Phosphosite changes in human skin mast cells after 30 min of SCF stimulation (1 to 202 of 2029)

Mast cells isolated from human foreskin were stimulated for 30 minutes with stem cell factor (SCF) and compared with untreated cells. SCF activates the receptor tyrosine kinase KIT, which signals through MEK/ERK, PI3K/Akt and STAT5 and controls mast cell survival and growth. Phosphopeptides were enriched by IMAC and quantified without labels.

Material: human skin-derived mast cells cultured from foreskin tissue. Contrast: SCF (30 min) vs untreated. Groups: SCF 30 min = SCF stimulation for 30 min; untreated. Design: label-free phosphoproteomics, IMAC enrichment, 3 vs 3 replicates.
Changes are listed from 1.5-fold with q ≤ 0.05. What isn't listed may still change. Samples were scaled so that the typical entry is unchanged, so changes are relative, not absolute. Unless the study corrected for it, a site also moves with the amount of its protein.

Of 7102 phosphorylation sites compared, 1438 were higher and 591 lower in “SCF 30 min” than in “untreated”.

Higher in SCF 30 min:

| symbol | site | accession | description | fold change | replicates agreeing |
| --- | --- | --- | --- | --- | --- |
| GTF2I | S103 | P78347 | General transcription factor II-I | 92x | 3/3 |
| AHNAK2 | S4419 | Q8IVF2 | Protein AHNAK2 | 85x | 2/2 |
| BIN2 | S381 | A0A0A0MT10 | Bridging integrator 2 | 49x | 3/3 |
| ALDH1A1 | T337 | P00352 | Aldehyde dehydrogenase 1A1 | 48x | 3/3 |
| LCP1 | S5 | P13796 | Plastin-2 | 48x | 3/3 |
| CDC27 | S364 | P30260 | Cell division cycle protein 27 homolog | 42x | 3/3 |
| PIP4P1 | S162 | Q86T03 | Type 1 phosphatidylinositol 4,5-bisphosphate 4-phosphatase | 40x | 3/3 |
| VWA7 | S461 | Q9Y334 | von Willebrand factor A domain-containing protein 7 | 40x | 3/3 |
| NHSL3 | S612 | Q9P206 | NHS-like protein 3 | 34x | 3/3 |
| SRPK2 | S494 | P78362 | SRSF protein kinase 2 | 27x | 3/3 |
| DENND4C | S1225 | Q5VZ89 | DENN domain-containing protein 4C | 26x | 3/3 |
| SNX2 | T104 | O60749 | Sorting nexin-2 | 26x | 3/3 |
| AHNAK | S135 | Q09666 | Neuroblast differentiation-associated protein AHNAK | 25x | 3/3 |
| SNX17 | S415 | Q15036 | Sorting nexin-17 | 25x | 3/3 |
| AHNAK | S5110 | Q09666 | Neuroblast differentiation-associated protein AHNAK | 24x | 3/3 |
| MAP2K2 | S295 | P36507 | Dual specificity mitogen-activated protein kinase kinase 2 | 24x | 2/2 |
| TESPA1 | S7 | A2RU30 | Protein TESPA1 | 23x | 3/3 |
| LARP4B | S568 | Q92615 | La-related protein 4B | 21x | 3/3 |
| RTN4 | S7 | Q9NQC3 | Reticulon-4 | 21x | 3/3 |
| TOM1 | S462 | O60784 | Target of Myb1 membrane trafficking protein | 21x | 3/3 |
| MPLKIP | S133 | Q8TAP9 | M-phase-specific PLK1-interacting protein | 20x | 3/3 |
| SLC9A1 | S726 | P19634 | Sodium/hydrogen exchanger 1 | 20x | 3/3 |
| EIF4G1 | S1231 | Q04637 | Eukaryotic translation initiation factor 4 gamma 1 | 20x | 3/3 |
| AKAP12 | S286 | Q02952 | A-kinase anchor protein 12 | 20x | 3/3 |
| KIT | Y823 | P10721 | Mast/stem cell growth factor receptor Kit | 20x | 2/2 |
| ESYT1 | S963 | Q9BSJ8 | Extended synaptotagmin-1 | 20x | 3/3 |
| EIF4B | S422 | P23588 | Eukaryotic translation initiation factor 4B | 19x | 3/3 |
| MINDY1 | S103 | Q8N5J2 | Ubiquitin carboxyl-terminal hydrolase MINDY-1 | 19x | 3/3 |
| UBAP1 | S146 | Q9NZ09 | Ubiquitin-associated protein 1 | 19x | 3/3 |
| TRIM28 | S473 | Q13263 | Transcription intermediary factor 1-beta | 19x | 3/3 |
| PTPRC | S1299 | P08575 | Receptor-type tyrosine-protein phosphatase C | 18x | 3/3 |
| VAT1 | S18 | Q99536 | Synaptic vesicle membrane protein VAT-1 homolog | 18x | 3/3 |
| PI4K2A | S9 | Q9BTU6 | Phosphatidylinositol 4-kinase type 2-alpha | 18x | 3/3 |
| SEC16A | S1964 | O15027 | Protein transport protein Sec16A | 18x | 3/3 |
| LMNA | S395 | P02545 | Prelamin-A/C | 16x | 3/3 |
| NFATC2 | S225 | Q13469 | Nuclear factor of activated T-cells, cytoplasmic 2 | 16x | 3/3 |
| KIT | Y747 | P10721 | Mast/stem cell growth factor receptor Kit | 16x | 3/3 |
| PALLD | S893 | Q8WX93 | Palladin | 16x | 3/3 |
| BOD1L1 | S800 | Q8NFC6 | Biorientation of chromosomes in cell division protein 1-like 1 | 16x | 3/3 |
| SYTL2 | S301 | Q9HCH5 | Synaptotagmin-like protein 2 | 16x | 3/3 |
| DYNC1LI1 | S516 | Q9Y6G9 | Cytoplasmic dynein 1 light intermediate chain 1 | 16x | 3/3 |
| PPP6R1 | S759 | Q9UPN7 | Serine/threonine-protein phosphatase 6 regulatory subunit 1 | 16x | 3/3 |
| NELFA | T277 | Q9H3P2 | Negative elongation factor A | 16x | 2/2 |
| GBA2 | S882 | Q9HCG7 | Non-lysosomal glucosylceramidase | 15x | 3/3 |
| ELMSAN1 | S661 | A0A0A0MSU2 | ELM2 and SANT domain-containing protein 1 | 15x | 3/3 |
| SLC9A1 | S703 | P19634 | Sodium/hydrogen exchanger 1 | 15x | 3/3 |
| PSME3 | S24 | P61289 | Proteasome activator complex subunit 3 | 15x | 3/3 |
| NIBAN2 | S696 | Q96TA1 | Protein Niban 2 | 14x | 3/3 |
| MAVS | S165 | Q7Z434 | Mitochondrial antiviral-signaling protein | 14x | 3/3 |
| PHF14 | S835 | O94880 | PHD finger protein 14 | 14x | 3/3 |
| STX7 | S126 | O15400 | Syntaxin-7 | 14x | 3/3 |
| LARP1 | S766 | Q6PKG0 | La-related protein 1 | 14x | 3/3 |
| NCOA6 | S1481 | Q14686 | Nuclear receptor coactivator 6 | 14x | 2/2 |
| U2SURP | S244 | O15042 | U2 snRNP-associated SURP motif-containing protein | 14x | 3/3 |
| CAST | S243 | P20810 | Calpastatin | 13x | 3/3 |
| EPN1 | S435 | Q9Y6I3 | Epsin-1 | 13x | 3/3 |
| SYTL2 | S344 | Q9HCH5 | Synaptotagmin-like protein 2 | 13x | 3/3 |
| ZYX | S344 | Q15942 | Zyxin | 13x | 3/3 |
| PXK | S315 | Q7Z7A4 | PX domain containing serine/threonine kinase like | 13x | 3/3 |
| AKAP13 | S2709 | Q12802 | A-kinase anchor protein 13 | 13x | 2/2 |
| CAVIN2 | S25 | O95810 | Caveolae-associated protein 2 | 13x | 3/3 |
| MAP2K2 | S293 | P36507 | Dual specificity mitogen-activated protein kinase kinase 2 | 13x | 3/3 |
| HMGN1 | S7 | P05114 | Non-histone chromosomal protein HMG-14 | 12x | 3/3 |
| TBC1D14 | S91 | Q9P2M4 | TBC1 domain family member 14 | 12x | 2/2 |
| RACGAP1 | S203 | Q9H0H5 | Rac GTPase-activating protein 1 | 12x | 3/3 |
| UBE2O | S839 | Q9C0C9 | (E3-independent) E2 ubiquitin-conjugating enzyme | 12x | 3/3 |
| mkl1 | S191 | W0Z7M9 | MKL/myocardin-like protein 1 | 12x | 3/3 |

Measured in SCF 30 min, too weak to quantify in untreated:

| gene | site | protein id | description | replicates detected |
| --- | --- | --- | --- | --- |
| PALM2AKAP2 | S606 | Q9Y2D5 | PALM2-AKAP2 fusion protein | 3/3 |
| MAPK1 | Y187 | P28482 | Mitogen-activated protein kinase 1 | 3/3 |
| MAPK1 | T185 | P28482 | Mitogen-activated protein kinase 1 | 3/3 |
| RBM17 | T224 | Q96I25 | Splicing factor 45 | 3/3 |
| NFATC3 | S344 | Q12968 | Nuclear factor of activated T-cells, cytoplasmic 3 | 3/3 |
| ARHGEF2 | T679 | Q92974 | Rho guanine nucleotide exchange factor 2 | 3/3 |
| COBLL1 | S917 | Q53SF7 | Cordon-bleu protein-like 1 | 3/3 |
| TOM1 | S160 | O60784 | Target of Myb1 membrane trafficking protein | 3/3 |
| PAK1 | S223 | Q13153 | Serine/threonine-protein kinase PAK 1 | 3/3 |
| PLEC | S4406 | Q15149 | Plectin | 3/3 |
| AHNAK2 | S1710 | Q8IVF2 | Protein AHNAK2 | 3/3 |
| TNS1 | S1497 | Q9HBL0 | Tensin-1 | 3/3 |
| AGAP2 | S927 | Q99490 | Arf-GAP with GTPase, ANK repeat and PH domain-containing protein 2 | 3/3 |
| NEK9 | S793 | Q8TD19 | Serine/threonine-protein kinase Nek9 | 3/3 |
| RAI14 | T249 | Q9P0K7 | Ankycorbin | 3/3 |
| POU2F1 | S385 | P14859 | POU domain, class 2, transcription factor 1 | 3/3 |
| RBBP6 | S1625 | Q7Z6E9 | E3 ubiquitin-protein ligase RBBP6 | 3/3 |
| AHNAK2 | S4897 | Q8IVF2 | Protein AHNAK2 | 3/3 |
| LRCH4 | S380 | O75427 | Leucine-rich repeat and calponin homology domain-containing protein 4 | 3/3 |
| VAMP3 | S44 | Q15836 | Vesicle-associated membrane protein 3 | 3/3 |
| RAB3GAP1 | S537 | Q15042 | Rab3 GTPase-activating protein catalytic subunit | 3/3 |
| GPATCH8 | S740 | Q9UKJ3 | G patch domain-containing protein 8 | 3/3 |
| FOXK1 | S257 | P85037 | Forkhead box protein K1 | 3/3 |
| TRAPPC12 | S182 | Q8WVT3 | Trafficking protein particle complex subunit 12 | 3/3 |
| TMEM115 | S320 | Q12893 | Transmembrane protein 115 | 3/3 |
| CAST | S366 | P20810 | Calpastatin | 3/3 |
| DTD1 | S196 | Q8TEA8 | D-aminoacyl-tRNA deacylase 1 | 3/3 |
| SNX1 | S39 | Q13596 | Sorting nexin-1 | 3/3 |
| LRCH4 | S21 | O75427 | Leucine-rich repeat and calponin homology domain-containing protein 4 | 3/3 |
| PTPN12 | S588 | Q05209 | Tyrosine-protein phosphatase non-receptor type 12 | 3/3 |
| STK17B | S12 | O94768 | Serine/threonine-protein kinase 17B | 3/3 |
| NIBAN2 | S646 | Q96TA1 | Protein Niban 2 | 3/3 |
| SBF2 | S683 and/or Y685 | Q86WG5 | Myotubularin-related protein 13 | 3/3 |
| VSIR | S235 | Q9H7M9 | V-type immunoglobulin domain-containing suppressor of T-cell activation | 3/3 |
| ACIN1 | S240 | Q9UKV3 | Apoptotic chromatin condensation inducer in the nucleus | 3/3 |
| RPS6KA5 | S376 | O75582 | Ribosomal protein S6 kinase alpha-5 | 3/3 |
| STMN1 | S25 | P16949 | Stathmin | 3/3 |
| UBR4 | S362 | Q5T4S7 | E3 ubiquitin-protein ligase UBR4 | 3/3 |
| DYNC1LI1 | T513 | Q9Y6G9 | Cytoplasmic dynein 1 light intermediate chain 1 | 3/3 |
| EIF4B | S425 | P23588 | Eukaryotic translation initiation factor 4B | 3/3 |
| NUP153 | S338 | P49790 | Nuclear pore complex protein Nup153 | 3/3 |
| PNPLA3 | T326 and/or S329 | Q9NST1 | 1-acylglycerol-3-phosphate O-acyltransferase PNPLA3 | 3/3 |
| XPC | S61 | Q01831 | DNA repair protein complementing XP-C cells | 3/3 |
| TTYH2 | S444 | Q9BSA4 | Protein tweety homolog | 3/3 |
| RCSD1 | S105 | Q6JBY9 | CapZ-interacting protein | 3/3 |
| VPS26B | S302 | Q4G0F5 | Vacuolar protein sorting-associated protein 26B | 3/3 |
| SNX1 | S32 | Q13596 | Sorting nexin-1 | 3/3 |
| ARHGEF18 | S1348 | Q6ZSZ5 | Rho guanine nucleotide exchange factor 18 | 3/3 |
| SOS1 | S1134 | Q07889 | Son of sevenless homolog 1 | 3/3 |
| MBP | S112 | P02686 | Myelin basic protein | 3/3 |
| RASGRP2 | S394 | Q7LDG7 | RAS guanyl-releasing protein 2 | 3/3 |
| PI4K2A | S22 | Q9BTU6 | Phosphatidylinositol 4-kinase type 2-alpha | 3/3 |
| SMARCC2 | T548 | Q8TAQ2 | SWI/SNF complex subunit SMARCC2 | 3/3 |
| GLYR1 | S130 | Q49A26 | Cytokine-like nuclear factor N-PAC | 3/3 |
| TNS1 | S1045 | Q9HBL0 | Tensin-1 | 3/3 |
| LNPK | S194 | Q9C0E8 | Endoplasmic reticulum junction formation protein lunapark | 3/3 |
| NFATC2 | S53 | Q13469 | Nuclear factor of activated T-cells, cytoplasmic 2 | 3/3 |
| PLPP6 | S26 | Q8IY26 | Polyisoprenoid diphosphate/phosphate phosphohydrolase PLPP6 | 3/3 |
| CARMIL1 | S1101 | Q5VZK9 | F-actin-uncapping protein LRRC16A | 3/3 |
| MAP7D1 | T51 | Q3KQU3 | MAP7 domain-containing protein 1 | 3/3 |
| PHACTR4 | T148 | Q8IZ21 | Phosphatase and actin regulator 4 | 3/3 |
| FAM65A | S727 | A0A0A0MTL6 | Protein FAM65A | 3/3 |
| SRCAP | S2466 | A0A0A0MS59 | Helicase SRCAP | 3/3 |
| PNN | S96 | Q9H307 | Pinin | 3/3 |
| ARHGAP35 | S589 | Q9NRY4 | Rho GTPase-activating protein 35 | 3/3 |
| CAMK1 | S363 | Q14012 | Calcium/calmodulin-dependent protein kinase type 1 | 3/3 |
| WASF2 | S284 | Q9Y6W5 | Actin-binding protein WASF2 | 3/3 |
| TCEA1 | S81 | A0A1W2PPZ5 | Transcription elongation factor A protein 1 | 3/3 |

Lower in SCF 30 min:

| symbol | site | protein id | description | fold change | replicates agreeing |
| --- | --- | --- | --- | --- | --- |
| DOK3 | S330 | Q7L591 | Docking protein 3 | 75x | 3/3 |
| PEBP1 | S52 | P30086 | Phosphatidylethanolamine-binding protein 1 | 43x | 3/3 |
| SRRM2 | T1531 | Q9UQ35 | Serine/arginine repetitive matrix protein 2 | 21x | 3/3 |
| ARHGAP4 | S906 | P98171 | Rho GTPase-activating protein 4 | 19x | 2/2 |
| SRRM1 | S260 | Q8IYB3 | Serine/arginine repetitive matrix protein 1 | 19x | 3/3 |
| NAA10 | S205 | P41227 | N-alpha-acetyltransferase 10 | 17x | 2/2 |
| SPTAN1 | S1029 | Q13813 | Spectrin alpha chain, non-erythrocytic 1 | 16x | 2/2 |
| SPTAN1 | S1031 | Q13813 | Spectrin alpha chain, non-erythrocytic 1 | 16x | 2/2 |
| EPB41L1 | S461 | Q9H4G0 | Band 4.1-like protein 1 | 13x | 2/2 |
| TRPC4 | T675 | Q9UBN4 | Short transient receptor potential channel 4 | 13x | 3/3 |
| AHNAK | S5739 | Q09666 | Neuroblast differentiation-associated protein AHNAK | 11x | 3/3 |
| HSPH1 | S809 | Q92598 | Heat shock protein 105 kDa | 8.9x | 2/2 |
| KDM5A | S1330 | P29375 | Lysine-specific demethylase 5A | 8.8x | 2/2 |
| HNRNPU | S4 | Q00839 | Heterogeneous nuclear ribonucleoprotein U | 8.6x | 3/3 |
| CCNK | S340 | O75909 | Cyclin-K | 8.1x | 3/3 |
| SH3BP1 | S598 | Q9Y3L3 | SH3 domain-binding protein 1 | 8x | 3/3 |
| MICALL2 | S247 | Q8IY33 | MICAL-like protein 2 | 7.6x | 2/2 |
| LMO7 | S926 | Q8WWI1 | LIM domain only protein 7 | 7.4x | 2/2 |
| TBC1D2 | S920 | Q9BYX2 | TBC1 domain family member 2A | 7.3x | 3/3 |
| SPTBN1 | S2341 | Q01082 | Spectrin beta chain, non-erythrocytic 1 | 7.1x | 3/3 |
| AHNAK | S5851 | Q09666 | Neuroblast differentiation-associated protein AHNAK | 7.1x | 2/2 |
| NPM1 | S125 | P06748 | Nucleophosmin | 6.9x | 3/3 |
| NHSL3 | S341 | Q9P206 | NHS-like protein 3 | 6.8x | 2/2 |
| EPB41L1 | S466 | Q9H4G0 | Band 4.1-like protein 1 | 6.7x | 2/2 |
| FMNL1 | S1031 | O95466 | Formin-like protein 1 | 6.6x | 3/3 |
| GCSAML | S94 | Q5JQS6 | Germinal center-associated signaling and motility-like protein | 6.5x | 3/3 |
| DOCK11 | S1240 | Q5JSL3 | Dedicator of cytokinesis protein 11 | 6.5x | 2/2 |
| PHRF1 | S1360 | Q9P1Y6 | PHD and RING finger domain-containing protein 1 | 6.2x | 3/3 |
| STXBP2 | S360 | Q15833 | Syntaxin-binding protein 2 | 6.1x | 3/3 |
| BIN2 | S430 | A0A0A0MT10 | Bridging integrator 2 | 6x | 3/3 |
| HDC | S484 | P19113 | Histidine decarboxylase | 6x | 3/3 |
| NHSL3 | S504 | Q9P206 | NHS-like protein 3 | 6x | 3/3 |
| MINK1 | T565 | Q8N4C8 | Misshapen-like kinase 1 | 5.9x | 3/3 |
| GATA2 | S73 | P23769 | Endothelial transcription factor GATA-2 | 5.8x | 2/2 |
| PHACTR2 | S237 | O75167 | Phosphatase and actin regulator | 5.8x | 3/3 |
| AAK1 | T674 | Q2M2I8 | AP2-associated protein kinase 1 | 5.7x | 2/2 |
| DCP1A | S315 | Q9NPI6 | mRNA-decapping enzyme 1A | 5.6x | 3/3 |
| SRRM2 | S2664 | Q9UQ35 | Serine/arginine repetitive matrix protein 2 | 5.6x | 3/3 |
| MAP1A | S2252 | P78559 | Microtubule-associated protein 1A | 5.6x | 3/3 |
| AHNAK | S5749 | Q09666 | Neuroblast differentiation-associated protein AHNAK | 5.6x | 3/3 |
| BCLAF1 | S268 | Q9NYF8 | Bcl-2-associated transcription factor 1 | 5.5x | 3/3 |
| NBEAL2 | S1301 | Q6ZNJ1 | Neurobeachin-like protein 2 | 5.5x | 3/3 |
| LCP1 | S7 | P13796 | Plastin-2 | 5.3x | 3/3 |
| SH3BP1 | T626 | Q9Y3L3 | SH3 domain-binding protein 1 | 5.3x | 3/3 |
| RPS2 | S281 | P15880 | Small ribosomal subunit protein uS5 | 5.3x | 3/3 |
| MICAL3 | S977 | Q7RTP6 | [F-actin]-monooxygenase MICAL3 | 5.2x | 3/3 |
| TRIM56 | S471 | Q9BRZ2 | E3 ubiquitin-protein ligase TRIM56 | 5.2x | 2/2 |
| STXBP5 | S780 | Q5T5C0 | Syntaxin-binding protein 5 | 5.2x | 2/2 |
| PPM1H | T113 | Q9ULR3 | Protein phosphatase 1H | 5.1x | 2/2 |
| TNIK | T581 | Q9UKE5 | TRAF2 and NCK-interacting protein kinase | 5.1x | 3/3 |
| SRSF2 | S204 | Q01130 | Serine/arginine-rich splicing factor 2 | 5x | 2/2 |
| SRSF2 | S202 | Q01130 | Serine/arginine-rich splicing factor 2 | 5x | 2/2 |
| PRPF38B | S529 | Q5VTL8 | Pre-mRNA-splicing factor 38B | 5x | 3/3 |
| CHD9 | S2075 | Q3L8U1 | Chromodomain-helicase-DNA-binding protein 9 | 4.9x | 2/2 |
| ALKBH5 | S384 | Q6P6C2 | RNA demethylase ALKBH5 | 4.9x | 2/2 |
| BASP1 | S164 | P80723 | Brain acid soluble protein 1 | 4.9x | 2/2 |
| EVI2B | S294 | P34910 | Protein EVI2B | 4.8x | 3/3 |
| AHNAK | S5854 | Q09666 | Neuroblast differentiation-associated protein AHNAK | 4.8x | 3/3 |
| CDK13 | S525 | Q14004 | Cyclin-dependent kinase 13 | 4.8x | 3/3 |
| EPB41L1 | S546 | Q9H4G0 | Band 4.1-like protein 1 | 4.8x | 3/3 |
| OSTF1 | S213 | Q92882 | Osteoclast-stimulating factor 1 | 4.6x | 3/3 |
| MINK1 | S778 | Q8N4C8 | Misshapen-like kinase 1 | 4.6x | 2/2 |
| ACIN1 | S729 | Q9UKV3 | Apoptotic chromatin condensation inducer in the nucleus | 4.5x | 2/2 |
| KAT7 | S57 | O95251 | Histone acetyltransferase KAT7 | 4.5x | 3/3 |
| HMGA1 | S102 | P17096 | High mobility group protein HMG-I/HMG-Y | 4.5x | 2/2 |
| INPP5D | S960 | Q92835 | Phosphatidylinositol 3,4,5-trisphosphate 5-phosphatase 1 | 4.4x | 3/3 |
| DOCK7 | S900 | Q96N67 | Dedicator of cytokinesis protein 7 | 4.4x | 2/2 |

Sites on KIT, including the activation-loop tyrosine Y823, are higher after stimulation. ERK2 T185 and Y187 and PAK1 S223 are detected only in stimulated cells, and MAP2K2 S295 rises about 24-fold, showing sustained MAPK pathway activity at this time. Among the sites that fall most are DOK3 S330, PEBP1 S52 and two neighbouring sites on non-erythroid alpha-spectrin (SPTAN1). The replicates for each condition are described as technical replicates, so they do not capture variation between donors.